== Toxoplasma gondii TGGT1_251930 enoyl-acyl carrier reductase ENR [A0A125YZQ9] ==

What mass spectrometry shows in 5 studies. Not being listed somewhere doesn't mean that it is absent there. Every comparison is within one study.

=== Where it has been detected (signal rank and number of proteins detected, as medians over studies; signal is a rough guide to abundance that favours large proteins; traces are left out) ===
  tachyzoites | rank 480 of 4400 (3 studies, 360 to 550)
  cultured cells | rank 390 of 2600 (1 study)

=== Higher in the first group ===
  Toxoplasma gondii infection vs uninfected — cultured human cells — quantified only in infected (n=6)